# Jmjd6 Bifunctional arginine demethylase and lysyl-hydroxylase JMJD6 in Mus musculus [Q9ERI5]

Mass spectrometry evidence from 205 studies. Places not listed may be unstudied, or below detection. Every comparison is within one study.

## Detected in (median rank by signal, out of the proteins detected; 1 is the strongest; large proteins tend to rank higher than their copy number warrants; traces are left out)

- blood myeloid cells  #360 of 6000 (1 study)
- pancreatic cancer organoids  #740 of 5100 (1 study)
- muscle  #1000 of 3500 (1 study)
- E0771 cells  #1600 of 6000 (1 study)
- spermatogonia  #1800 of 5900 (2 studies, 1200 to 2300)
- Pfa1 cells  #1500 of 4100 (1 study)
- Hepa 1-6 cells  #2000 of 6100 (2 studies, 1700 to 2200)
- LM3 cells  #1900 of 5800 (1 study)
- MPC3 cells  #1300 of 2500 (1 study)
- hepatoma cells  #2400 of 8600 (1 study)
- small cell lung cancer cells  #2100 of 5700 (1 study)
- blastocyst  #2000 of 5100 (2 studies, 1900 to 2000)
- somites  #2400 of 7500 (1 study)
- anterior presomitic mesoderm  #2400 of 7500 (1 study)
- posterior presomitic mesoderm  #2500 of 7400 (1 study)
- primary myoblasts  #2200 of 6000 (1 study)
- IMG microglial cells  #2600 of 7700 (2 studies, 2400 to 2700)
- CGR8 cells  #2300 of 6000 (1 study)
- peritoneal exudate cells  #2100 of 4700 (1 study)
- neural stem cells  #2400 of 6000 (2 studies, 1400 to 3400)
- BMA3.1A7 cells  #2300 of 5500 (1 study)
- Ba/F3 cells  #2300 of 5300 (2 studies, 2200 to 2400)
- ML-1 cells  #2600 of 7000 (1 study)
- pancreatic cancer cells  #2700 of 7100 (1 study)
- immortalized macrophages  #2300 of 4900 (1 study)
- cardiac outflow tract  #2600 of 6200 (1 study)
- pancreatic epithelial cells  #2400 of 5400 (1 study)
- head  #2500 of 5800 (1 study)
- MutuDC cells  #2700 of 6400 (1 study)
- NIH-3T3 cells  #2600 of 5800 (4 studies, 2100 to 3200)
- CD8+ T cells  #2800 of 6800 (10 studies, middle half 2500 to 4000)
- embryo  #2600 of 5700 (1 study)
- embryonic fibroblasts  #2800 of 6400 (17 studies, middle half 2200 to 3600)
- embryonic stem cells  #2500 of 5200 (21 studies, middle half 2300 to 3100)
- morula  #2300 of 4300 (2 studies, 2100 to 2400)
- MIN6 cells  #1900 of 3000 (1 study)
- spinal cord neural stem cells  #2600 of 5400 (1 study)
- peritoneal mast cells  #2500 of 4700 (1 study)
- small intestine  #3000 of 6900 (1 study)
- neuroblastoma tumor  #3300 of 8200 (2 studies, 3200 to 3300)
- gastruloids  #2600 of 5000 (1 study)
- spermatocytes  #3000 of 7000 (1 study)
- Th17 cells  #2800 of 6000 (1 study)
- neocortex  #2600 of 5100 (1 study)
- B16-F10 cells  #3200 of 7400 (1 study)
- RAW264.7 cells  #2900 of 5700 (2 studies)
- primary neurons  #3700 of 9200 (1 study)
- CLU177 cells  #2500 of 4100 (1 study)
- CD4+ T cells  #3300 of 6900 (2 studies, 1700 to 4800)
- J774A.1 cells  #3100 of 5900 (1 study)
- lung tumor  #2700 of 4400 (1 study)
- NSC-34 cells  #3200 of 6300 (1 study)
- cortical neurons  #3400 of 6900 (3 studies, 3300 to 4200)
- activated CD4+ T cells  #2800 of 4800 (1 study)
- BV-2 cells  #3200 of 6200 (3 studies, 1400 to 3500)
- embryonic cerebral cortex  #3200 of 6200 (2 studies, 3100 to 3300)
- immortalized bone marrow-derived macrophages  #2900 of 5100 (3 studies, 2500 to 3100)
- C2C12 cells  #3200 of 6100 (2 studies, 2200 to 4200)
- Hoxb8 progenitor cells  #2900 of 4800 (1 study)
- Neuro-2a cells  #3600 of 7200 (2 studies, 1900 to 5300)
- late 2-cell embryo  #3100 of 5200 (2 studies, 2700 to 3400)
- lung fibroblasts  #3600 of 7100 (1 study)
- AML12 cells  #3200 of 5600 (2 studies, 2300 to 4100)
- cytotoxic T cells  #3400 of 6600 (5 studies, 3100 to 3800)
- LLC cells  #3200 of 5500 (1 study)
- mIMCD-3 cells  #3100 of 5100 (2 studies, 3000 to 3100)
- cancer-associated fibroblasts  #3200 of 5500 (1 study)
- forebrain excitatory neurons  #3000 of 4700 (1 study)
- B cells  #3600 of 6800 (2 studies, 3000 to 4100)
- round spermatids  #3400 of 6100 (2 studies, 3300 to 3600)
- activated B cells  #3900 of 7800 (2 studies, 2800 to 4900)
- colon epithelial cells  #3500 of 6200 (2 studies, 2500 to 4400)
- pericytes  #3200 of 5000 (1 study)
- B16 cells  #3400 of 5600 (1 study)
- colon  #4500 of 9400 (2 studies, 3000 to 6000)
- lung adenocarcinoma cells  #3400 of 5500 (1 study)
- N9 microglia  #3800 of 6300 (1 study)
- lung  #4500 of 9100 (2 studies, 4300 to 4700)
- muscle stem cells  #3900 of 6900 (1 study)
- spinal cord stem cell cultures  #3300 of 4900 (1 study)
- intestinal epithelial cells  #4000 of 7300 (1 study)
- kidney  #4000 of 7000 (4 studies, 1200 to 6700)
- thymus  #4200 of 7900 (2 studies, 4100 to 4300)
- spinal cord macrophages  #4400 of 8400 (1 study)
- skeletal muscle  #4300 of 7500 (2 studies, 4000 to 4500)
- blood progenitor cells  #4500 of 8300 (1 study)
- hematopoietic progenitor cells  #4000 of 6600 (1 study)
- microglia  #4200 of 7000 (5 studies, 1200 to 6200)
- testis  #4400 of 7800 (4 studies, 3500 to 6200)
- bone marrow-derived macrophages  #4200 of 7100 (4 studies, 4100 to 4500)
- Th2 cells  #4300 of 7200 (1 study)
- fibroblasts  #4100 of 6400 (2 studies, 3200 to 4900)
- pluripotent stem cells  #4300 of 7000 (1 study)
- cultured microglia  #4300 of 7000 (1 study)
- striatum  #4900 of 8800 (1 study)
- liver  #4500 of 7300 (13 studies, middle half 4100 to 4600)
- retina  #4100 of 6100 (3 studies, 3500 to 4300)
- brain  #4700 of 7700 (6 studies, 1500 to 7300)
- pancreas  #4600 of 7400 (2 studies)
- T cells  #4600 of 7400 (1 study)
- podocytes  #4700 of 7400 (1 study)
- kidney glomerulus  #5100 of 8800 (1 study)
- ovary  #4900 of 7900 (1 study)
- peritoneal macrophages  #4600 of 6800 (1 study)
- lymph node T cells  #4700 of 7000 (1 study)
- pancreatic islets  #5200 of 8500 (2 studies, 4500 to 5900)
- cerebral cortex  #4700 of 6800 (1 study)
- intestine  #5200 of 8000 (1 study)
- spleen  #5400 of 8300 (5 studies, 3400 to 5700)

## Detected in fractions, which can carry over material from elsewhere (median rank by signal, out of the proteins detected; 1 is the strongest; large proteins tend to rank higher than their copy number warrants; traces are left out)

- brain microvessels, microvascular fragments  #1100 of 9100 (1 study)
- hepatic stellate cells, cytosol  #860 of 3100 (1 study)
- embryonic stem cells, chromatin  #1800 of 7900 (1 study)
- embryonic stem cells, nucleus  #2000 of 6700 (1 study)

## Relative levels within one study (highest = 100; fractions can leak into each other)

- blastocyst 100, morula 68, 8-cell embryo 59, 4-cell embryo 48, down to MII oocytes 18
- BV-2 cells 100, microglia 54, cultured microglia 42
- fractions of neural stem cells: cytosol 100, whole 51, nucleus 24

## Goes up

- LPS + IL-4 stimulation vs naive [primary B cells from mouse lymph nodes, activated in culture]: 3.8-fold (n=3)
- activated vs naive [primary B cells from mouse lymph nodes]: 4.9-fold (n=3)
- LPS and IL-4 (24 h) vs naive [CD19+ B cells sorted from lymph nodes of adult C57BL/6 mice]: 3.2-fold (n=3)
- anti-CD40 (40 h) vs naive [B cells purified from lymph nodes of adult C57BL/6 mice]: 1.5-fold (n=3)
- anti-CD40 + IL-4 (40 h) vs naive [B cells purified from lymph nodes of adult C57BL/6 mice]: 3.1-fold (n=3)
- anti-IgM (40 h) vs naive [B cells purified from lymph nodes of adult C57BL/6 mice]: 3.3-fold (n=3)
- anti-IgM + anti-CD40 (40 h) vs naive [B cells purified from lymph nodes of adult C57BL/6 mice]: 4.7-fold (n=3); this study has 2 more such comparisons
- blastocyst vs full-grown oocyte [blastocysts from C57BL/6J female x PWK/PhJ male mice, cultured in vitro from 8-cell embryos vs full-grown oocytes of C57BL/6J female mice]: quantified only in Blastocyst (n=2)
- CD3/CD28 activation for 48 h vs non-stimulated, empty vector [primary CD4+ T cells from mice transduced with an empty vector]: 1.8-fold (n=4)
- CD3/CD28 stimulation for 48 h vs not stimulated, Foxk1 knockout [CD8+ T cells from wild-type mice]: 2.5-fold (n=4)
- ZNG1 mutant vs wild type, both with Beng50 [cultured mouse cells with mutant ZNG1 vs cultured mouse cells with wild-type ZNG1]: 2.2-fold (n=4)
- day 3 vs day 0 of reprogramming, wild-type [mouse embryonic fibroblasts and early iPSC colonies during reprogramming with Yamanaka factors]: 2.1-fold (n=3)
- day 3 vs day 0 of reprogramming, CYLD-deficient [mouse embryonic fibroblasts and early iPSC colonies during reprogramming with Yamanaka factors]: 1.6-fold (n=3)
- 48 h of epiblast-like cell induction vs untreated [mouse embryonic stem cells (E14TG2a) differentiated towards epiblast-like cells]: 1.5-fold (n=4)
- serum/LIF steady state vs 2iL ground state [mouse E14Tg2a embryonic stem cells]: 2-fold (n=3)
- epiblast-like stem cells (72 h) vs 2iL ground state [mouse E14Tg2a embryonic stem cells]: 2-fold (n=3)
- 2iL to serum/LIF for 1 day vs 2iL [mouse E14Tg2a embryonic stem cells]: 1.9-fold (n=3)
- 2iL to serum/LIF for 3 days vs 2iL [mouse E14Tg2a embryonic stem cells]: 2.4-fold (n=3)
- 2iL to serum/LIF for 7 days vs 2iL [mouse E14Tg2a embryonic stem cells]: 1.8-fold (n=3)
- epiblast-like cells (48 h differentiation) vs naive embryonic stem cells, both wild type [epiblast-like cells differentiated for 48 h from mouse J1 embryonic stem cells vs naive mouse J1 embryonic stem cells cultured in 2i/LIF]: 2.1-fold (n=3)
- 48 h vs 0 h [mouse embryonic stem cell-derived gastruloids]: 2.1-fold (n=3)
- 72 h vs 0 h [mouse embryonic stem cell-derived gastruloids]: 1.6-fold (n=3)
- LPS (6 h) vs untreated, in MARCKS knockout cells [immortalized mouse macrophages with CRISPR MARCKS knockout]: 1.6-fold (n=3)
- LPS (24 h) vs untreated, in MARCKS knockout cells [immortalized mouse macrophages with CRISPR MARCKS knockout]: 2-fold (n=3)
- osmotic stress (sucrose 450 mosm/L, 24 h) vs control medium, both Bpgm knockdown [mouse embryonic fibroblast (MEF) cells]: 1.8-fold (n=5)
- Ddx41 KI/KI knock-in vs wild type [retina of mice]: 1.5-fold (n=3)
- Pkp2 conditional knockout vs control [right ventricle of mice]: 1.4-fold (n=5)

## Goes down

- rapamycin vs no rapamycin, both with anti-IgM + anti-CD40 + IL-4 [primary B cells from mouse lymph nodes, activated in culture]: 1.7-fold (n=3)
- Compound 27 Elovl1 inhibitor (7 days) vs vehicle [membrane fraction of bone marrow cells from INR leukemic mice co-cultured with bone marrow endothelial cells]: 1.8-fold (n=3)
- 4 weeks vs 1 week of age [brain of C57BL/6J mice]: 1.6-fold (n=9)
- Zbed6 knockout vs wild type [C2C12 mouse myoblast cells]: 1.5-fold
- PD184352 (2 uM) vs no inhibitor, both GP33-stimulated for 24 h [CD8 T cells sorted from lymph nodes of P14 TCR-transgenic mice after in vitro peptide stimulation]: 1.9-fold (n=3)
- CYLD-deficient vs wild-type, day 3 of reprogramming [mouse embryonic fibroblasts and early iPSC colonies during reprogramming with Yamanaka factors]: 1.6-fold (n=3)
- 2i + LIF medium vs serum + LIF medium [chromatin purified by SPACE from 46C mouse embryonic stem cells]: 2.5-fold (n=2)
- beta-cell Vps41 knockout vs floxed control [pancreatic islets of female mice]: 3.3-fold (n=3)
- zygotene vs leptotene spermatocytes [sorted male germ cells from mouse testis]: 1.6-fold (n=3)

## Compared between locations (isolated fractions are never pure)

- nucleus vs whole cell input [mouse neural stem cells]: 2.1-fold lower (n=4)
- nucleus vs cytosol [mouse neural stem cells]: 4.2-fold lower (n=4)

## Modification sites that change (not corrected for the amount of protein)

- S381 phosphorylation (Q9ERI5): 32 °C vs 37 °C, both in 350 mOsm/l medium [quiescent primary lung fibroblasts from mice, grown to confluence in culture]: 1.6-fold lower (n=2)
- S55 phosphorylation (Q9ERI5): wild-type ULK1 vs kinase-dead ULK1 [mouse embryonic fibroblast lysate immobilized on beads, on-bead in vitro kinase assay]: 19-fold higher (n=3)